# Thermothielavioides terrestris secretome on spruce steam-pretreated at 180 °C versus untreated spruce

Thermothielavioides terrestris, a thermophilic ascomycete that degrades plant biomass, was grown for four days in liquid culture on spruce that had been steam-exploded at 180 °C without acid, or on untreated spruce. Steam pretreatment partly removes hemicellulose and reorganises lignin and cellulose, which makes wood easier for enzymes to attack. The secreted proteins in the filtered culture supernatants were compared.

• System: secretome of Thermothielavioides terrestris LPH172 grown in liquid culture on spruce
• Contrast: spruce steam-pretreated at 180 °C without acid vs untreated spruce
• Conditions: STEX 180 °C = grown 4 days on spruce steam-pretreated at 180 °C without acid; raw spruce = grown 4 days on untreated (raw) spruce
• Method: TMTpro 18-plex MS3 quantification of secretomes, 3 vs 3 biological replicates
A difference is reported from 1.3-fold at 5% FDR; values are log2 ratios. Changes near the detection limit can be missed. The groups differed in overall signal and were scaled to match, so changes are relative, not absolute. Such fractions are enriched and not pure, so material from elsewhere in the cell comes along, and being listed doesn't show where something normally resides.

Of 185 proteins compared, 54 were higher and 50 lower in “STEX 180 °C” than in “raw spruce”.

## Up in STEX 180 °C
id,protein,log2_fold_change,consistent_replicates,q
THTET00000005812,Flavin monoamine oxidase,+3.1,3/3,2e-05
THTET00000006237,"Xylan α-1,2-glucuronidase",+2.6,3/3,1e-05
THTET00000009069,Cellobiose dehydrogenase,+2.6,3/3,0.0003
THTET00000005512,Glucanase,+2.2,3/3,2e-05
THTET00000008074,Uncharacterized protein,+2.2,3/3,0.003
THTET00000004380,Cellobiose dehydrogenase,+2.1,3/3,0.0002
THTET00000009706,Beta-galactosidase,+2.0,3/3,6e-05
THTET00000001894,"Endo-beta-1,4-galactanase",+2.0,3/3,0.0001
THTET00000005959,"Endo-beta-1,6-galactanase",+1.9,3/3,2e-05
THTET00000006499,Fungal cellulose binding domain,+1.9,3/3,6e-05
THTET00000005797,Glucanase,+1.8,3/3,0.0003
THTET00000007128,Uncharacterized protein,+1.7,3/3,0.007
THTET00000008134,Cupredoxin,+1.7,3/3,0.007
THTET00000009709,Beta-glucanase,+1.6,3/3,0.003
THTET00000002016,NFACT protein,+1.6,3/3,0.003
THTET00000006012,SGNH hydrolase,+1.6,3/3,0.003
THTET00000001013,DUF4360 domain-containing protein,+1.5,3/3,0.002
THTET00000005723,Beta-glucosidase,+1.4,3/3,0.0001
THTET00000002312,SGNH hydrolase,+1.4,3/3,0.004
THTET00000003085,Phosphoesterase,+1.4,3/3,0.005
THTET00000006655,Glucanase,+1.3,3/3,0.003
THTET00000008161,Beta-xylanase,+1.3,3/3,0.02
THTET00000005013,Glucose-methanol-choline oxidoreductase,+1.3,3/3,0.0003
THTET00000008892,Uncharacterized protein,+1.3,3/3,0.0006
THTET00000009334,Uncharacterized protein,+1.3,3/3,0.04
THTET00000001019,"Endo-beta-1,4-glucanase",+1.3,3/3,0.0003
THTET00000003092,Allergen,+1.2,3/3,0.03
THTET00000003073,Alpha-L-arabinofuranosidase,+1.2,3/3,7e-05
THTET00000000529,Uncharacterized protein,+1.2,3/3,0.02
THTET00000009378,Uncharacterized protein,+1.2,3/3,0.02
THTET00000005167,Beta-galactosidase,+1.2,3/3,0.0004
THTET00000001295,Clathrin coat assembly protein AP180-like,+1.2,3/3,0.02
THTET00000006144,Apolipoprotein,+1.2,3/3,0.02
THTET00000010213,Glyceraldehyde-3-phosphate dehydrogenase,+1.1,3/3,0.02
THTET00000007889,Pectin lyase fold,+1.1,3/3,0.02
THTET00000009081,Carboxylic ester hydrolase,+1.1,3/3,0.003
THTET00000005829,Beta-glucosidase,+1.1,3/3,0.004
THTET00000004350,,+1.1,3/3,0.0009
THTET00000004815,Beta-xylanase,+1.1,3/3,0.004
THTET00000005546,Glucanase,+1.1,3/3,0.0003
THTET00000005854,Uncharacterized protein,+1.0,3/3,0.007
THTET00000007738,Xylogalacturonan hydrolase,+1.0,3/3,0.05
THTET00000009640,"Endo-beta-1,4-mannanase",+0.9,3/3,0.005
THTET00000005193,Lactonase,+0.9,3/3,0.002
THTET00000008222,"Xylan 1,4-beta-xylosidase",+0.9,3/3,0.001
THTET00000002133,Chitinase,+0.9,3/3,0.02
THTET00000002060,Alcohol oxidase,+0.7,3/3,0.003
THTET00000000224,"Endo-beta-1,4-glucanase",+0.6,3/3,0.01
THTET00000001081,Beta-glucanase,+0.6,3/3,0.01
THTET00000009077,Glucoamylase,+0.5,3/3,0.04

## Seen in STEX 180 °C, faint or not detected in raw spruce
gene_or_accession,name,replicates_detected
THTET00000009303,Uncharacterized protein,3/3
THTET00000008569,Peptidyl-prolyl cis-trans isomerase,3/3
THTET00000009339,Uncharacterized protein,3/3
THTET00000006915,Arf GTPase activating protein,3/3

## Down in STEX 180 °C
id,protein_name,log2_fold_change,consistent_replicates,q
THTET00000005844,Alpha-L-arabinofuranosidase,-5.4,3/3,8e-05
THTET00000008797,Cutinase,-3.8,3/3,0.0002
THTET00000007951,"Endo-beta-1,3(4)-glucanase",-3.2,3/3,8e-06
THTET00000007950,Aspartic peptidase A1 family,-3.1,3/3,7e-06
THTET00000004516,Integral membrane protein Pth11-like protein,-3.0,3/3,8e-06
THTET00000000335,Trehalase,-2.8,3/3,4e-06
THTET00000006668,Uncharacterized protein,-2.7,3/3,0.0002
THTET00000000442,Cell wall synthesis protein,-2.7,3/3,8e-05
THTET00000004774,Serin endopeptidase,-2.6,3/3,2e-05
THTET00000008780,"Glucan 1,3-beta-glucosidase",-2.6,3/3,8e-06
THTET00000001244,Superoxide dismutase,-2.6,3/3,4e-05
THTET00000000150,Laccase,-2.4,3/3,2e-05
THTET00000007631,Alpha-L-arabinofuranosidase,-2.4,3/3,4e-06
THTET00000006545,Uncharacterized protein,-2.4,3/3,0.0007
THTET00000007728,Glycoside hydrolase 76,-2.3,3/3,0.0005
THTET00000009005,Alpha-L-arabinofuranosidase,-2.2,3/3,0.001
THTET00000009549,Alpha-mannosidase,-2.1,3/3,4e-05
THTET00000008250,Secreted aspartic endopeptidase,-2.0,3/3,3e-05
THTET00000003076,Alpha-L-arabinofuranosidase,-1.9,3/3,0.0002
THTET00000006053,Alpha-glucosidase,-1.9,3/3,0.003
THTET00000000708,Galactose oxidase,-1.8,3/3,3e-05
THTET00000007386,"Extracellular membrane protein, CFEM domain",-1.8,3/3,1e-05
THTET00000009331,"Exo-beta-1,3-glucanase",-1.8,3/3,0.01
THTET00000003756,"1,3-beta-glucanosyltransferase",-1.7,3/3,0.0003
THTET00000009509,Glycosidase,-1.6,3/3,5e-05
THTET00000001282,Uncharacterized protein,-1.6,3/3,0.01
THTET00000001741,Beta-D-galactofuranosidase,-1.5,3/3,0.0003
THTET00000009589,Alpha-galactosidase,-1.4,3/3,2e-05
THTET00000008205,"Exo-alpha-L-1,5-arabinanase",-1.3,3/3,3e-05
THTET00000006117,Endoglucanase,-1.2,3/3,0.0009
THTET00000004649,"Exo-beta-1,3-glucanase",-1.2,3/3,0.0007
THTET00000005533,"Exo-alpha-L-1,5-arabinanase",-1.2,3/3,0.01
THTET00000003899,Peptide-N4-(N-acetyl-beta-glucosaminyl)asparagine amidase A,-1.1,3/3,0.001
THTET00000005531,Catalase-peroxidase,-1.1,3/3,0.006
THTET00000002752,Actin,-1.1,3/3,0.04
THTET00000002581,Sprotulation-specific protein,-1.1,3/3,0.0003
THTET00000003035,"1,3-beta-glucanosyltransferase",-1.0,3/3,0.0007
THTET00000002368,SGNH hydrolase,-1.0,3/3,0.0004
THTET00000003071,Ribonuclease/ribotoxin,-1.0,3/3,0.001
THTET00000009440,Neutral ceramidase,-1.0,3/3,0.004
THTET00000005010,Lysozyme,-0.9,3/3,0.01
THTET00000007017,Mannosidase,-0.8,3/3,0.02
THTET00000005469,Glycoside hydrolase family 39,-0.8,3/3,0.001
THTET00000005454,Signaling mucin MSB2,-0.7,3/3,0.03
THTET00000008080,Beta-galactosidase,-0.7,3/3,0.01
THTET00000008151,Glucose-methanol-choline oxidoreductase,-0.7,3/3,0.006
THTET00000008918,"Exo-alpha-1,6-mannosidase",-0.7,3/3,0.02
THTET00000008253,Pectinesterase,-0.7,3/3,0.01
THTET00000004342,Beta-glucosidase,-0.5,3/3,0.05
THTET00000002720,Beta-glucosidase,-0.5,3/3,0.02

On pretreated wood the fungus secretes less of several alpha-L-arabinofuranosidases, a GH76 enzyme, an alpha-mannosidase, a cutinase and a laccase, so debranching enzymes are favoured on raw wood. It secretes more of two cellobiose dehydrogenases, a xylan alpha-1,2-glucuronidase and galactanases. Several of the largest increases are nuclear proteins such as a high mobility group protein and histone H1, which may reflect some hyphal lysis, although histones as a whole barely change. A similar shift appears on the other steam-pretreated spruce materials.